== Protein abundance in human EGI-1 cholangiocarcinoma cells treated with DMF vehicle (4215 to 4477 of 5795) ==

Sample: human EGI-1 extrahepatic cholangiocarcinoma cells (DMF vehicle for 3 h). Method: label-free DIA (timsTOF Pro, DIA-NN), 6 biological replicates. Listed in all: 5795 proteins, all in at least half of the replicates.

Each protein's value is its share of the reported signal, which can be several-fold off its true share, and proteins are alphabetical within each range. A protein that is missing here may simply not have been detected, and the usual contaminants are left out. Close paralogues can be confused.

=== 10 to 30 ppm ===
1-acylglycerol-3-phosphate O-acyltransferase ABHD5 (ABHD5) [Q8WTS1]; Arf-GAP with dual PH domain-containing protein 1 (ADAP1) [O75689]; Adhesion G-protein coupled receptor F1 (ADGRF1) [Q5T601]; Adhesion G-protein coupled receptor G6 (ADGRG6) [Q86SQ4]; Actin filament-associated protein 1-like 2 (AFAP1L2) [Q8N4X5]; AF4/FMR2 family member 4 (AFF4) [Q9UHB7]; ATPase family gene 2 protein homolog B (AFG2B) [Q9BVQ7]; Arf-GAP domain and FG repeat-containing protein 2 (AGFG2) [O95081]; 1-acyl-sn-glycerol-3-phosphate acyltransferase epsilon (AGPAT5) [Q9NUQ2]; A-kinase anchor protein 11 (AKAP11) [Q9UKA4]; RAC-alpha serine/threonine-protein kinase (AKT1) [P31749]; GDP-Man:Man(3)GlcNAc(2)-PP-Dol alpha-1,2-mannosyltransferase (ALG11) [Q2TAA5]; Angiomotin-like protein 2 (AMOTL2) [Q9Y2J4]; Cotranscriptional regulator ARB2A (ARB2A) [Q8WUF8]; Rho GTPase-activating protein 35 (ARHGAP35) [Q9NRY4]; ADP-ribosylation factor-like protein 2-binding protein (ARL2BP) [Q9Y2Y0]; Armadillo repeat-containing protein 8 (ARMC8) [Q8IUR7]; Arf-GAP with SH3 domain, ANK repeat and PH domain-containing protein 1 (ASAP1) [Q9ULH1]; Ankyrin repeat and SOCS box protein 6 (ASB6) [Q9NWX5]; BAG family molecular chaperone regulator 4 (BAG4) [O95429]; Basal cell adhesion molecule (BCAM) [P50895]; B-cell receptor-associated protein 29 (BCAP29) [Q9UHQ4]; Branched-chain alpha-ketoacid dehydrogenase kinase (BCKDK) [O14874]; Bcl-2-like protein 12 (BCL2L12) [Q9HB09].
Baculoviral IAP repeat-containing protein 3 (BIRC3) [Q13489]; Biogenesis of lysosome-related organelles complex 1 subunit 3 (BLOC1S3) [Q6QNY0]; Polycomb complex protein BMI-1 (BMI1) [P35226]; TATA-binding protein-associated factor 172 (BTAF1) [O14981]; Mitotic checkpoint serine/threonine-protein kinase BUB1 beta (BUB1B) [O60566]; Ester hydrolase C11orf54 (C11orf54) [Q9H0W9]; UPF0690 protein C1orf52 (C1orf52) [Q8N6N3]; Calmodulin-regulated spectrin-associated protein 2 (CAMSAP2) [Q08AD1]; Adenylyl cyclase-associated protein 2 (CAP2) [P40123]; Carnosine N-methyltransferase (CARNMT1) [Q8N4J0]; 3-oxoacyl-[acyl-carrier-protein] reductase (CBR4) [Q8N4T8]; Coiled-coil domain-containing protein 85C (CCDC85C) [A6NKD9]; Cyclin-Y (CCNY) [Q8ND76]; CDK5 regulatory subunit-associated protein 2 (CDK5RAP2) [Q96SN8]; CDKN2A-interacting protein (CDKN2AIP) [Q9NXV6]; Centrosomal protein of 170 kDa (CEP170) [Q5SW79]; Centrosomal protein of 170 kDa protein B (CEP170B) [Q9Y4F5]; Centrosomal protein of 76 kDa (CEP76) [Q8TAP6]; Rab proteins geranylgeranyltransferase component A 2 (CHML) [P26374]; Carbohydrate sulfotransferase 3 (CHST3) [Q7LGC8]; Cytosolic iron-sulfur assembly component 2A (CIAO2A) [Q9H5X1]; Protein capicua homolog (CIC) [Q96RK0]; CCR4-NOT transcription complex subunit 6-like (CNOT6L) [Q96LI5]; Carnitine O-palmitoyltransferase 2, mitochondrial (CPT2) [P23786].
Quinone oxidoreductase-like protein 1 (CRYZL1) [O95825]; Plasma membrane ascorbate-dependent reductase CYBRD1 (CYBRD1) [Q53TN4]; Cytochrome P450 20A1 (CYP20A1) [Q6UW02]; Epithelial discoidin domain-containing receptor 1 (DDR1) [Q08345]; Putative ATP-dependent DNA helicase DDX11-like protein 8 (DDX11L8) [A8MPP1]; Probable ATP-dependent RNA helicase DDX28 (DDX28) [Q9NUL7]; DENN domain-containing protein 10 (DENND10) [Q8TCE6]; Dihydroorotate dehydrogenase (quinone), mitochondrial (DHODH) [Q02127]; Dehydrogenase/reductase SDR family member 4 (DHRS4) [Q9BTZ2]; Disks large homolog 3 (DLG3) [Q92796]; DnaJ homolog subfamily B member 6 (DNAJB6) [O75190]; Dipeptidyl peptidase 4 (DPP4) [P27487]; Protein dpy-30 homolog (DPY30) [Q9C005]; Dysbindin (DTNBP1) [Q96EV8]; Dysferlin (DYSF) [O75923]; Nondiscriminating glutamyl-tRNA synthetase EARS2, mitochondrial (EARS2) [Q5JPH6]; Erythroid differentiation-related factor 1 (EDRF1) [Q3B7T1]; EEF1A lysine methyltransferase 4 (EEF1AKMT4) [P0DPD7]; Protein EFR3 homolog A (EFR3A) [Q14156]; ETS homologous factor (EHF) [Q9NZC4]; Eukaryotic translation initiation factor 1 (EIF1) [P41567]; DNA excision repair protein ERCC-6-like (ERCC6L) [Q2NKX8]; ERBB receptor feedback inhibitor 1 (ERRFI1) [Q9UJM3]; Exocyst complex component 3 (EXOC3) [O60645].
Exocyst complex component 6B (EXOC6B) [Q9Y2D4]; Serine protease FAM111A (FAM111A) [Q96PZ2]; FYVE, RhoGEF and PH domain-containing protein 4 (FGD4) [Q96M96]; FGFR1 oncogene partner 2 (FGFR1OP2) [Q9NVK5]; FHF complex subunit HOOK interacting protein 2A (FHIP2A) [Q5W0V3]; Peptidyl-prolyl cis-trans isomerase FKBP14 (FKBP14) [Q9NWM8]; Fibronectin type-III domain-containing protein 3A (FNDC3A) [Q9Y2H6]; Plasma alpha-L-fucosidase (FUCA2) [Q9BTY2]; Ganglioside-induced differentiation-associated protein 1 (GDAP1) [Q8TB36]; Glycerophosphodiester phosphodiesterase 1 (GDE1) [Q9NZC3]; Lysophospholipase D GDPD3 (GDPD3) [Q7L5L3]; ADP-ribosylation factor-binding protein GGA3 (GGA3) [Q9NZ52]; Dihydroxyacetone phosphate acyltransferase (GNPAT) [O15228]; Golgin subfamily A member 4 (GOLGA4) [Q13439]; GPALPP motifs-containing protein 1 (GPALPP1) [Q8IXQ4]; GPN-loop GTPase 3 (GPN3) [Q9UHW5]; G-protein coupled receptor 39 (GPR39) [O43194]; Golgi pH regulator A (GPR89A/GPR89B) [B7ZAQ6]; Growth factor receptor-bound protein 7 (GRB7) [Q14451]; General transcription factor IIH subunit 1 (GTF2H1) [P32780]; General transcription factor IIH subunit 4 (GTF2H4) [Q92759]; HCLS1-associated protein X-1 (HAX1) [O00165]; HEAT repeat-containing protein 5B (HEATR5B) [Q9P2D3]; Biotin--protein ligase (HLCS) [P50747].
Heme oxygenase 1 (HMOX1) [P09601]; Protein Hook homolog 2 (HOOK2) [Q96ED9]; Homeobox protein Hox-B6 (HOXB6) [P17509]; Heat shock factor-binding protein 1 (HSBP1) [O75506]; Interleukin-6 receptor subunit beta (IL6ST) [P40189]; Integrator complex subunit 4 (INTS4) [Q96HW7]; Integrator complex subunit 5 (INTS5) [Q6P9B9]; Intersectin-1 (ITSN1) [Q15811]; Transcription factor JunD (JUND) [P17535]; Uncharacterized protein KIAA2013 (KIAA2013) [Q8IYS2]; Kelch-like protein 11 (KLHL11) [Q9NVR0]; Kinetochore-associated protein 1 (KNTC1) [P50748]; Protein KRI1 homolog (KRI1) [Q8N9T8]; Trans-3-hydroxy-L-proline dehydratase (L3HYPDH) [Q96EM0]; Ragulator complex protein LAMTOR3 (LAMTOR3) [Q9UHA4]; Ragulator complex protein LAMTOR4 (LAMTOR4) [Q0VGL1]; Lysophosphatidylcholine acyltransferase 2 (LPCAT2) [Q7L5N7]; Leucine-rich repeat and WD repeat-containing protein 1 (LRWD1) [Q9UFC0]; Leucine zipper transcription factor-like protein 1 (LZTFL1) [Q9NQ48]; MAD2L1-binding protein (MAD2L1BP) [Q15013]; Mitochondrial assembly of ribosomal large subunit protein 1 (MALSU1) [Q96EH3]; Mitogen-activated protein kinase kinase kinase kinase 5 (MAP4K5) [Q9Y4K4]; Myoglobin (MB) [P02144]; Methylcrotonoyl-CoA carboxylase subunit alpha, mitochondrial (MCCC1) [Q96RQ3].
Multiple coagulation factor deficiency protein 2 (MCFD2) [Q8NI22]; Mediator of RNA polymerase II transcription subunit 21 (MED21) [Q13503]; Mediator of RNA polymerase II transcription subunit 22 (MED22) [Q15528]; Mediator of RNA polymerase II transcription subunit 27 (MED27) [Q6P2C8]; Mediator of RNA polymerase II transcription subunit 28 (MED28) [Q9H204]; tRNA N(3)-cytidine methyltransferase METTL2B (METTL2B) [Q6P1Q9]; rRNA N(6)-adenosine-methyltransferase METTL5 (METTL5) [Q9NRN9]; Protein-L-histidine N-pros-methyltransferase (METTL9) [Q9H1A3]; Alpha-1,6-mannosyl-glycoprotein 2-beta-N-acetylglucosaminyltransferase (MGAT2) [Q10469]; [F-actin]-monooxygenase MICAL3 (MICAL3) [Q7RTP6]; Migration and invasion enhancer 1 (MIEN1) [Q9BRT3]; Corrinoid adenosyltransferase MMAB (MMAB) [Q96EY8]; Molybdenum cofactor sulfurase (MOCOS) [Q96EN8]; M-phase phosphoprotein 6 (MPHOSPH6) [Q99547]; MAGUK p55 subfamily member 7 (MPP7) [Q5T2T1]; Large ribosomal subunit protein mL50 (MRPL50) [Q8N5N7]; Large ribosomal subunit protein mL52 (MRPL52) [Q86TS9]; Small ribosomal subunit protein uS14m (MRPS14) [O60783]; Small ribosomal subunit protein mS26 (MRPS26) [Q9BYN8]; Transcription termination factor 3, mitochondrial (MTERF3) [Q96E29]; Mitochondrial fission process protein 1 (MTFP1) [Q9UDX5]; N-alpha-acetyltransferase 25, NatB auxiliary subunit (NAA25) [Q14CX7]; H/ACA ribonucleoprotein complex non-core subunit NAF1 (NAF1) [Q96HR8]; Condensin-2 complex subunit D3 (NCAPD3) [P42695].
Condensin-2 complex subunit H2 (NCAPH2) [Q6IBW4]; Cytoplasmic protein NCK2 (NCK2) [O43639]; Nuclear receptor corepressor 1 (NCOR1) [O75376]; Nuclear distribution protein nudE homolog 1 (NDE1) [Q9NXR1]; NADH dehydrogenase [ubiquinone] 1 alpha subcomplex subunit 5 (NDUFA5) [Q16718]; Protein NEDD1 (NEDD1) [Q8NHV4]; Nuclear factor 1 C-type (NFIC) [P08651]; NF-kappa-B inhibitor-interacting Ras-like protein 2 (NKIRAS2) [Q9NYR9]; COUP transcription factor 2 (NR2F2) [P24468]; Neuropilin-1 (NRP1) [O14786]; tRNA (cytosine(72)-C(5))-methyltransferase NSUN6 (NSUN6) [Q8TEA1]; Protein mono-ADP-ribosyltransferase PARP10 (PARP10) [Q53GL7]; Protocadherin-1 (PCDH1) [Q08174]; PCI domain-containing protein 2 (PCID2) [Q5JVF3]; Proprotein convertase subtilisin/kexin type 9 (PCSK9) [Q8NBP7]; Protein disulfide-isomerase A5 (PDIA5) [Q14554]; GPI-anchor transamidase component PIGT (PIGT) [Q969N2]; Phosphatidylserine decarboxylase proenzyme, mitochondrial (PISD) [Q9UG56]; Cytosolic phospholipase A2 (PLA2G4A) [P47712]; Phospholipase D2 (PLD2) [O14939]; Xaa-Arg dipeptidase (PM20D2) [Q8IYS1]; Polyamine-modulated factor 1 (PMF1) [Q6P1K2]; DNA-directed RNA polymerase, mitochondrial (POLRMT) [O00411]; Proteasome maturation protein (POMP) [Q9Y244].
RING-type E3 ubiquitin-protein ligase PPIL2 (PPIL2) [Q13356]; Serine/threonine-protein phosphatase 6 regulatory subunit 1 (PPP6R1) [Q9UPN7]; Inactive tyrosine-protein kinase PRAG1 (PRAG1) [Q86YV5]; cAMP-dependent protein kinase catalytic subunit alpha (PRKACA) [P17612]; Prostaglandin G/H synthase 1 (PTGS1) [P23219]; Pseudouridylate synthase PUS7L (PUS7L) [Q9H0K6]; Apoptosis-associated speck-like protein containing a CARD (PYCARD) [Q9ULZ3]; DNA repair protein RAD51 homolog 3 (RAD51C) [O43502]; Ras-specific guanine nucleotide-releasing factor RalGPS2 (RALGPS2) [Q86X27]; Ran-binding protein 10 (RANBP10) [Q6VN20]; Ras-associated and pleckstrin homology domains-containing protein 1 (RAPH1) [Q70E73]; RanBP2-like and GRIP domain-containing protein 4 (RGPD4) [Q7Z3J3]; Inactive rhomboid protein 2 (RHBDF2) [Q6PJF5]; Rho-related GTP-binding protein RhoB (RHOB) [P62745]; Guanine nucleotide exchange factor subunit RIC1 (RIC1) [Q4ADV7]; RAB7A-interacting MON1-CCZ1 complex subunit 1 (RIMOC1) [A6NDU8]; Serine/threonine-protein kinase RIO3 (RIOK3) [O14730]; E3 ubiquitin-protein transferase RMND5A (RMND5A) [Q9H871]; E3 ubiquitin-protein ligase RNF113A (RNF113A) [O15541]; E3 ubiquitin-protein ligase RNF25 (RNF25) [Q96BH1]; Ribonuclease P protein subunit p25-like protein (RPP25L) [Q8N5L8]; Regulation of nuclear pre-mRNA domain-containing protein 1A (RPRD1A) [Q96P16]; Regulatory-associated protein of mTOR (RPTOR) [Q8N122]; Ribosomal RNA processing protein 36 homolog (RRP36) [Q96EU6].
Sec1 family domain-containing protein 2 (SCFD2) [Q8WU76]; Stromal cell-derived factor 2-like protein 1 (SDF2L1) [Q9HCN8]; Epidermal retinol dehydrogenase 2 (SDR16C5) [Q8N3Y7]; Serine dehydratase-like (SDSL) [Q96GA7]; Signal peptidase complex catalytic subunit SEC11C (SEC11C) [Q9BY50]; Selenoprotein H (SELENOH) [Q8IZQ5]; Thioredoxin reductase-like selenoprotein T (SELENOT) [P62341]; Plasminogen activator inhibitor 1 (SERPINE1) [P05121]; Histone-lysine N-methyltransferase SETD1A (SETD1A) [O15047]; NAD-dependent protein deacetylase sirtuin-2 (SIRT2) [Q8IXJ6]; Long-chain fatty acid transport protein 2 (SLC27A2) [O14975]; Zinc transporter 7 (SLC30A7) [Q8NEW0]; Y+L amino acid transporter 2 (SLC7A6) [Q92536]; SWI/SNF-related matrix-associated actin-dependent regulator of chromatin subfamily A-like protein 1 (SMARCAL1) [Q9NZC9]; Structural maintenance of chromosomes protein 5 (SMC5) [Q8IY18]; Nonsense-mediated mRNA decay factor SMG5 (SMG5) [Q9UPR3]; Small integral membrane protein 20 (SMIM20) [Q8N5G0]; N-lysine methyltransferase SMYD2 (SMYD2) [Q9NRG4]; Histone-lysine N-methyltransferase SMYD3 (SMYD3) [Q9H7B4]; U4/U6.U5 small nuclear ribonucleoprotein 27 kDa protein (SNRNP27) [Q8WVK2]; Sorting nexin-27 (SNX27) [Q96L92]; Spermatogenesis-associated serine-rich protein 2 (SPATS2) [Q86XZ4]; StAR-related lipid transfer protein 13 (STARD13) [Q9Y3M8]; Signal transducer and activator of transcription 2 (STAT2) [P52630].
Double-stranded RNA-binding protein Staufen homolog 2 (STAU2) [Q9NUL3]; Stromal interaction molecule 2 (STIM2) [Q9P246]; Serine/threonine-protein kinase 38 (STK38) [Q15208]; Striatin-interacting protein 1 (STRIP1) [Q5VSL9]; Syntaxin-18 (STX18) [Q9P2W9]; Surfeit locus protein 2 (SURF2) [Q15527]; Synaptogyrin-2 (SYNGR2) [O43760]; Transcriptional adapter 2-beta (TADA2B) [Q86TJ2]; Transcription initiation factor TFIID subunit 7 (TAF7) [Q15545]; Transcription initiation factor TFIID subunit 8 (TAF8) [Q7Z7C8]; RISC-loading complex subunit TARBP2 (TARBP2) [Q15633]; TBC1 domain family member 5 (TBC1D5) [Q92609]; TBC1 domain family member 9B (TBC1D9B) [Q66K14]; Trans-Golgi network integral membrane protein 2 (TGOLN2) [O43493]; Trimethylguanosine synthase (TGS1) [Q96RS0]; Mitochondrial import inner membrane translocase subunit Tim29 (TIMM29) [Q9BSF4]; Transmembrane 9 superfamily member 1 (TM9SF1) [O15321]; Translation machinery-associated protein 16 (TMA16) [Q96EY4]; Transmembrane protein 62 (TMEM62) [Q0P6H9]; Trafficking protein particle complex subunit 12 (TRAPPC12) [Q8WVT3]; E3 ubiquitin-protein ligase TRIM32 (TRIM32) [Q13049]; Tripartite motif-containing protein 5 (TRIM5) [Q9C035]; tRNA-splicing endonuclease subunit Sen54 (TSEN54) [Q7Z6J9]; Tetraspanin-15 (TSPAN15) [O95858].
Alpha-tocopherol transfer protein-like (TTPAL) [Q9BTX7]; Tuftelin (TUFT1) [Q9NNX1]; Twisted gastrulation protein homolog 1 (TWSG1) [Q9GZX9]; Thioredoxin domain-containing protein 15 (TXNDC15) [Q96J42]; Ubiquitin-associated domain-containing protein 1 (UBAC1) [Q9BSL1]; E3 ubiquitin-protein ligase UBR2 (UBR2) [Q8IWV8]; Unhealthy ribosome biogenesis protein 2 homolog (URB2) [Q14146]; Protein VAC14 homolog (VAC14) [Q08AM6]; Protein virilizer homolog (VIRMA) [Q69YN4]; Intermembrane lipid transfer protein VPS13A (VPS13A) [Q96RL7]; Serine/threonine-protein kinase VRK2 (VRK2) [Q86Y07]; Actin nucleation-promoting factor WASL (WASL) [O00401]; WD repeat-containing protein 13 (WDR13) [Q9H1Z4]; WD repeat-containing protein 41 (WDR41) [Q9HAD4]; WD repeat domain phosphoinositide-interacting protein 4 (WDR45) [Q9Y484]; Protein Wiz (WIZ) [O95785]; Protein YIPF3 (YIPF3) [Q9GZM5]; Zinc finger protein-like 1 (ZFPL1) [O95159]; Zinc finger FYVE domain-containing protein 16 (ZFYVE16) [Q7Z3T8]; Zinc finger protein 512 (ZNF512) [Q96ME7]; Zinc finger protein 644 (ZNF644) [Q9H582]; Zinc finger protein 787 (ZNF787) [Q6DD87]; Zinc finger ZZ-type and EF-hand domain-containing protein 1 (ZZEF1) [O43149].